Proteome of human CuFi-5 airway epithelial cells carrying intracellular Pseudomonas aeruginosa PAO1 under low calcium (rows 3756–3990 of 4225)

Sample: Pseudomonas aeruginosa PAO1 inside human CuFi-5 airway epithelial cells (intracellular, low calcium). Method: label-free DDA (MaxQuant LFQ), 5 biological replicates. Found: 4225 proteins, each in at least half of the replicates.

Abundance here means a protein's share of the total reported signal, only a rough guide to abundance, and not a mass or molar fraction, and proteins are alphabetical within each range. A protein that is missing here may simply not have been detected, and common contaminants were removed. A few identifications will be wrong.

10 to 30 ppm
• AARS2 – Alanine--tRNA ligase, mitochondrial from Homo sapiens
• AASDHPPT – L-aminoadipate-semialdehyde dehydrogenase-phosphopantetheinyl transferase from Homo sapiens
• ABCB6 – ATP-binding cassette sub-family B member 6 from Homo sapiens
• ACSF2 – Medium-chain acyl-CoA ligase ACSF2, mitochondrial from Homo sapiens
• ADAM17 – Disintegrin and metalloproteinase domain-containing protein 17 from Homo sapiens
• aguB – N-carbamoylputrescine amidohydrolase from Pseudomonas aeruginosa
• amgS – histidine kinase from Pseudomonas aeruginosa
• ANAPC7 – Anaphase-promoting complex subunit 7 from Homo sapiens
• AP2A2 – AP-2 complex subunit alpha-2 from Homo sapiens
• AP3B1 – AP-3 complex subunit beta-1 from Homo sapiens
• APEH – Acylamino-acid-releasing enzyme from Homo sapiens
• ARMCX3 – Armadillo repeat-containing X-linked protein 3 from Homo sapiens
• ASL – Argininosuccinate lyase from Homo sapiens
• ASNS – Asparagine synthetase [glutamine-hydrolyzing] from Homo sapiens
• ATXN2 – Ataxin-2 from Homo sapiens
• BAG6 – Large proline-rich protein BAG6 from Homo sapiens
• CA12 – Carbonic anhydrase 12 from Homo sapiens
• CADPS – Calcium-dependent secretion activator 1 from Homo sapiens
• calB – Probable coniferyl aldehyde dehydrogenase from Pseudomonas aeruginosa
• CARHSP1 – Calcium-regulated heat-stable protein 1 from Homo sapiens
• ccmA – Cytochrome c biogenesis ATP-binding export protein CcmA from Pseudomonas aeruginosa
• CCNK – Cyclin-K from Homo sapiens
• CD274 – Programmed cell death 1 ligand 1 from Homo sapiens
• CD2BP2 – CD2 antigen cytoplasmic tail-binding protein 2 from Homo sapiens
• CDC23 – Cell division cycle protein 23 homolog from Homo sapiens
• CDC27 – Cell division cycle protein 27 homolog from Homo sapiens
• CDH1 – Cadherin-1 from Homo sapiens
• CDYL – Chromodomain Y-like protein from Homo sapiens
• CENPB – Major centromere autoantigen B from Homo sapiens
• CETN2 – Centrin-2 from Homo sapiens
• CHD1 – Chromodomain-helicase-DNA-binding protein 1 from Homo sapiens
• CHID1 – Chitinase domain-containing protein 1 from Homo sapiens
• cmoM – tRNA 5-carboxymethoxyuridine methyltransferase from Pseudomonas aeruginosa
• cobW – Zinc chaperone CobW from Pseudomonas aeruginosa
• COL12A1 – Collagen alpha-1(XII) chain from Homo sapiens
• CORO2A – Coronin-2A from Homo sapiens
• CPSF3 – Cleavage and polyadenylation specificity factor subunit 3 from Homo sapiens
• CPSF4 – Cleavage and polyadenylation specificity factor subunit 4 from Homo sapiens
• CRMP1 – Dihydropyrimidinase-related protein 1 from Homo sapiens
• CRYBG1 – Beta/gamma crystallin domain-containing protein 1 from Homo sapiens
• CSDE1 – Cold shock domain-containing protein E1 from Homo sapiens
• CSTF3 – Cleavage stimulation factor subunit 3 from Homo sapiens
• cti – Cis/trans isomerase from Pseudomonas aeruginosa
• CUL3 – Cullin-3 from Homo sapiens
• CWC22 – Pre-mRNA-splicing factor CWC22 homolog from Homo sapiens
• cyaB – CyaB from Pseudomonas aeruginosa
• DBNL – Drebrin-like protein from Homo sapiens
• DDX10 – Probable ATP-dependent RNA helicase DDX10 from Homo sapiens
• DDX51 – ATP-dependent RNA helicase DDX51 from Homo sapiens
• DDX60 – Probable ATP-dependent RNA helicase DDX60 from Homo sapiens
• DIMT1 – Dimethyladenosine transferase from Homo sapiens
• dnaG – DNA primase from Pseudomonas aeruginosa
• dsbG – Thiol:disulfide interchange protein DsbG from Pseudomonas aeruginosa
• DTYMK – Thymidylate kinase from Homo sapiens
• dusA – tRNA-dihydrouridine(20/20a) synthase from Pseudomonas aeruginosa
• DYNC1LI1 – Cytoplasmic dynein 1 light intermediate chain 1 from Homo sapiens
• DYNLT1 – Dynein light chain Tctex-type 1 from Homo sapiens
• EIF3I – Eukaryotic translation initiation factor 3 subunit I from Homo sapiens
• EIF4B – Eukaryotic translation initiation factor 4B from Homo sapiens
• ELAC2 – Zinc phosphodiesterase ELAC protein 2 from Homo sapiens
• ERLEC1 – Endoplasmic reticulum lectin 1 from Homo sapiens
• ESF1 – ESF1 homolog from Homo sapiens
• EXOSC10 – Exosome complex component 10 from Homo sapiens
• FARSA – Phenylalanine--tRNA ligase alpha subunit from Homo sapiens
• FAS – Tumor necrosis factor receptor superfamily member 6 from Homo sapiens
• fgtA – Flagellar glycosyl transferase, FgtA from Pseudomonas aeruginosa
• fliG – Flagellar motor switch protein FliG from Pseudomonas aeruginosa
• FOXK1 – Forkhead box protein K1 from Homo sapiens
• FUCA2 – Plasma alpha-L-fucosidase from Homo sapiens
• GATAD2A – Transcriptional repressor p66-alpha from Homo sapiens
• GBF1 – Golgi-specific brefeldin A-resistance guanine nucleotide exchange factor 1 from Homo sapiens
• GCLC – Glutamate--cysteine ligase catalytic subunit from Homo sapiens
• glnE – Bifunctional glutamine synthetase adenylyltransferase/adenylyl-removing enzyme from Pseudomonas aeruginosa
• GOLGA2 – Golgin subfamily A member 2 from Homo sapiens
• GORASP2 – Golgi reassembly-stacking protein 2 from Homo sapiens
• GSPT1 – Eukaryotic peptide chain release factor GTP-binding subunit ERF3A from Homo sapiens
• GTF3C3 – General transcription factor 3C polypeptide 3 from Homo sapiens
• GUK1 – Guanylate kinase from Homo sapiens
• HAT1 – Histone acetyltransferase type B catalytic subunit from Homo sapiens
• hcpA – Major exported protein from Pseudomonas aeruginosa
• HELZ2 – 3'-5' exoribonuclease HELZ2 from Homo sapiens
• HGS – Hepatocyte growth factor-regulated tyrosine kinase substrate from Homo sapiens
• HSD17B11 – Estradiol 17-beta-dehydrogenase 11 from Homo sapiens
• HSPA4L – Heat shock 70 kDa protein 4L from Homo sapiens
• IFI30 – Gamma-interferon-inducible lysosomal thiol reductase from Homo sapiens
• IK – Protein Red from Homo sapiens
• IL1A – Interleukin-1 alpha from Homo sapiens
• IRF2BP2 – Interferon regulatory factor 2-binding protein 2 from Homo sapiens
• ispD – 2-C-methyl-D-erythritol 4-phosphate cytidylyltransferase from Pseudomonas aeruginosa
• KIF4A/KIF4B – Chromosome-associated kinesin KIF4A from Homo sapiens
• KLC1 – Kinesin light chain 1 from Homo sapiens
• ladS – histidine kinase from Pseudomonas aeruginosa
• LMAN2L – VIP36-like protein from Homo sapiens
• lpdV – Dihydrolipoyl dehydrogenase from Pseudomonas aeruginosa
• LRRC8C – Volume-regulated anion channel subunit LRRC8C from Homo sapiens
• LRRC8D – Volume-regulated anion channel subunit LRRC8D from Homo sapiens
• MAP2K1 – Dual specificity mitogen-activated protein kinase kinase 1 from Homo sapiens
• MBD2 – Methyl-CpG-binding domain protein 2 from Homo sapiens
• MBLAC2 – Acyl-coenzyme A thioesterase MBLAC2 from Homo sapiens
• MECP2 – Methyl-CpG-binding protein 2 from Homo sapiens
• mifR – MifR from Pseudomonas aeruginosa
• mltF – Membrane-bound lytic murein transglycosylase F from Pseudomonas aeruginosa
• MPRIP – Myosin phosphatase Rho-interacting protein from Homo sapiens
• MRPS33 – Small ribosomal subunit protein mS33 from Homo sapiens
• MT-ND4 – NADH-ubiquinone oxidoreductase chain 4 from Homo sapiens
• MYO1D – Unconventional myosin-Id from Homo sapiens
• NAP1L4 – Nucleosome assembly protein 1-like 4 from Homo sapiens
• NCOR2 – Nuclear receptor corepressor 2 from Homo sapiens
• NDC1 – Nucleoporin NDC1 from Homo sapiens
• NDUFB1 – NADH dehydrogenase [ubiquinone] 1 beta subcomplex subunit 1 from Homo sapiens
• NENF – Neudesin from Homo sapiens
• NIPSNAP3A – Protein NipSnap homolog 3A from Homo sapiens
• NIT2 – Omega-amidase NIT2 from Homo sapiens
• NOP14 – Nucleolar protein 14 from Homo sapiens
• NT5DC3 – 5'-nucleotidase domain-containing protein 3 from Homo sapiens
• NUP153 – Nuclear pore complex protein Nup153 from Homo sapiens
• NUP58 – Nucleoporin p58/p45 from Homo sapiens
• OGT – UDP-N-acetylglucosamine--peptide N-acetylglucosaminyltransferase 110 kDa subunit from Homo sapiens
• OSBPL8 – Oxysterol-binding protein-related protein 8 from Homo sapiens
• OXSR1 – Serine/threonine-protein kinase OSR1 from Homo sapiens
• PA0159 – Probable transcriptional regulator from Pseudomonas aeruginosa
• PA0236 – Probable transcriptional regulator from Pseudomonas aeruginosa
• PA0305 – Penicillin acylase family protein from Pseudomonas aeruginosa
• PA0309 – DUF2059 domain-containing protein from Pseudomonas aeruginosa
• PA0392 – Uncharacterized protein PA0392 from Pseudomonas aeruginosa
• PA0460 – DUF2780 domain-containing protein from Pseudomonas aeruginosa
• PA0658 – Probable short-chain dehydrogenase from Pseudomonas aeruginosa
• PA0794 – aconitate hydratase from Pseudomonas aeruginosa
• PA1117 – Uncharacterized protein from Pseudomonas aeruginosa
• PA1429 – Probable cation-transporting P-type ATPase from Pseudomonas aeruginosa
• PA1490 – Probable transcriptional regulator from Pseudomonas aeruginosa
• PA1624 – Uncharacterized protein PA1624 from Pseudomonas aeruginosa
• PA2411 – Probable thioesterase from Pseudomonas aeruginosa
• PA2523 – Probable two-component response regulator from Pseudomonas aeruginosa
• PA2631 – Probable acetyl transferase from Pseudomonas aeruginosa
• PA2720 – Uncharacterized protein from Pseudomonas aeruginosa
• PA2813 – Glutathione S-transferase GstB from Pseudomonas aeruginosa
• PA2822 – GAF domain-containing protein from Pseudomonas aeruginosa
• PA3084 – DUF2797 domain-containing protein from Pseudomonas aeruginosa
• PA3185 – Putative glucose-6-phosphate 1-epimerase from Pseudomonas aeruginosa
• PA3301 – Serine aminopeptidase S33 domain-containing protein from Pseudomonas aeruginosa
• PA3618 – CinA C-terminal domain-containing protein from Pseudomonas aeruginosa
• PA3690 – P-type Zn(2+) transporter from Pseudomonas aeruginosa
• PA3717 – Peptidyl-prolyl cis-trans isomerase from Pseudomonas aeruginosa
• PA3932 – Probable transcriptional regulator from Pseudomonas aeruginosa
• PA4010 – Putative 3-methyladenine DNA glycosylase from Pseudomonas aeruginosa
• PA4011 – Phosphatidic acid phosphatase type 2/haloperoxidase domain-containing protein from Pseudomonas aeruginosa
• PA4505 – ABC-type dipeptide transporter from Pseudomonas aeruginosa
• PA4619 – Probable c-type cytochrome from Pseudomonas aeruginosa
• PA4621 – Probable oxidoreductase from Pseudomonas aeruginosa
• PA4843 – diguanylate cyclase from Pseudomonas aeruginosa
• PA5007 – Lipopolysaccharide kinase from Pseudomonas aeruginosa
• PA5347 – Helicase from Pseudomonas aeruginosa
• PA5362 – HlyC/CorC family transporter from Pseudomonas aeruginosa
• PARVA – Alpha-parvin from Homo sapiens
• PCYT1A/PCYT1B – Choline-phosphate cytidylyltransferase A from Homo sapiens
• PELO – Protein pelota homolog from Homo sapiens
• PEX16 – Peroxisomal membrane protein PEX16 from Homo sapiens
• PHIP – PH-interacting protein from Homo sapiens
• PNPLA6 – lysophospholipase from Homo sapiens
• POGLUT1 – Protein O-glucosyltransferase 1 from Homo sapiens
• POLR2A – DNA-directed RNA polymerase II subunit RPB1 from Homo sapiens
• potA – Spermidine/putrescine import ATP-binding protein PotA from Pseudomonas aeruginosa
• ppc – Phosphoenolpyruvate carboxylase from Pseudomonas aeruginosa
• PPM1G – Protein phosphatase 1G from Homo sapiens
• priA – Replication restart protein PriA from Pseudomonas aeruginosa
• PRKAR1A – cAMP-dependent protein kinase type I-alpha regulatory subunit from Homo sapiens
• PRP4K – Serine/threonine-protein kinase PRP4 homolog from Homo sapiens
• PRPF4 – U4/U6 small nuclear ribonucleoprotein Prp4 from Homo sapiens
• PRRC1 – Protein PRRC1 from Homo sapiens
• pslI – PslI from Pseudomonas aeruginosa
• PTK7 – Inactive tyrosine-protein kinase 7 from Homo sapiens
• PTPA – Serine/threonine-protein phosphatase 2A activator from Homo sapiens
• PUM1 – Pumilio homolog 1 from Homo sapiens
• QARS1 – Glutamine--tRNA ligase from Homo sapiens
• RAB8B – Ras-related protein Rab-8B from Homo sapiens
• RBM26 – RNA-binding protein 26 from Homo sapiens
• RBM42 – RNA-binding protein 42 from Homo sapiens
• RFTN1 – Raftlin from Homo sapiens
• RIF1 – Telomere-associated protein RIF1 from Homo sapiens
• rlmD – 23S rRNA (uracil(1939)-C(5))-methyltransferase RlmD from Pseudomonas aeruginosa
• rlmM – Ribosomal RNA large subunit methyltransferase M from Pseudomonas aeruginosa
• RMND1 – Required for meiotic nuclear division protein 1 homolog from Homo sapiens
• RP2 – Protein XRP2 from Homo sapiens
• rppH – RNA pyrophosphohydrolase from Pseudomonas aeruginosa
• RRP7A – Ribosomal RNA-processing protein 7 homolog A from Homo sapiens
• SEC16A – Protein transport protein Sec16A from Homo sapiens
• SEC23B – Protein transport protein Sec23B from Homo sapiens
• SEC24D – Protein transport protein Sec24D from Homo sapiens
• SH3GL1 – Endophilin-A2 from Homo sapiens
• SH3GLB1 – Endophilin-B1 from Homo sapiens
• SIRPA/SIRPB1 – Tyrosine-protein phosphatase non-receptor type substrate 1 from Homo sapiens
• SLC12A2 – Solute carrier family 12 member 2 from Homo sapiens
• SMARCD2 – SWI/SNF-related matrix-associated actin-dependent regulator of chromatin subfamily D member 2 from Homo sapiens
• SP3 – Transcription factor Sp3 from Homo sapiens
• spuH – Putrescine transport system permease protein PotI from Pseudomonas aeruginosa
• STXBP1 – Syntaxin-binding protein 1 from Homo sapiens
• STXBP3 – Syntaxin-binding protein 3 from Homo sapiens
• SUPV3L1 – ATP-dependent RNA helicase SUPV3L1, mitochondrial from Homo sapiens
• SYAP1 – Synapse-associated protein 1 from Homo sapiens
• TES – Testin from Homo sapiens
• tesA – Esterase TesA from Pseudomonas aeruginosa
• TFIP11 – Tuftelin-interacting protein 11 from Homo sapiens
• THYN1 – Thymocyte nuclear protein 1 from Homo sapiens
• TIMM17A – Mitochondrial import inner membrane translocase subunit Tim17-A from Homo sapiens
• TIMM17B – Mitochondrial import inner membrane translocase subunit Tim17-B from Homo sapiens
• TJP2 – Tight junction protein 2 from Homo sapiens
• TMEM201 – Transmembrane protein 201 from Homo sapiens
• TMEM30A – Cell cycle control protein 50A from Homo sapiens
• TNFRSF10B – Tumor necrosis factor receptor superfamily member 10B from Homo sapiens
• TOMM34 – Mitochondrial import receptor subunit TOM34 from Homo sapiens
• TOR1A – Torsin-1A from Homo sapiens
• TPX2 – Targeting protein for Xklp2 from Homo sapiens
• TRIM22 – E3 ubiquitin-protein ligase TRIM22 from Homo sapiens
• TRMT1L – tRNA (guanine(27)-N(2))-dimethyltransferase from Homo sapiens
• tssA1 – Type VI secretion system component TssA1 from Pseudomonas aeruginosa
• TTYH3 – Protein tweety homolog 3 from Homo sapiens
• TWF1 – Twinfilin-1 from Homo sapiens
• TXNRD1 – Thioredoxin reductase 1, cytoplasmic from Homo sapiens
• UBA6 – Ubiquitin-like modifier-activating enzyme 6 from Homo sapiens
• UBAC2 – Ubiquitin-associated domain-containing protein 2 from Homo sapiens
• UCHL3 – Ubiquitin carboxyl-terminal hydrolase isozyme L3 from Homo sapiens
• UROD – Uroporphyrinogen decarboxylase from Homo sapiens
• usg – USG-1 protein homolog from Pseudomonas aeruginosa
• UTP4 – U3 small nucleolar RNA-associated protein 4 homolog from Homo sapiens
• VIRMA – Protein virilizer homolog from Homo sapiens
• VKORC1L1 – Vitamin K epoxide reductase complex subunit 1-like protein 1 from Homo sapiens
• VRK1 – Serine/threonine-protein kinase VRK1 from Homo sapiens
• WDR5 – WD repeat-containing protein 5 from Homo sapiens
• WFS1 – Wolframin from Homo sapiens
• WLS – Protein wntless homolog from Homo sapiens
• WTAP – Pre-mRNA-splicing regulator WTAP from Homo sapiens
• ZC3H11A – Zinc finger CCCH domain-containing protein 11A from Homo sapiens
• ZFP36L2 – mRNA decay activator protein ZFP36L2 from Homo sapiens
• ZNF512 – Zinc finger protein 512 from Homo sapiens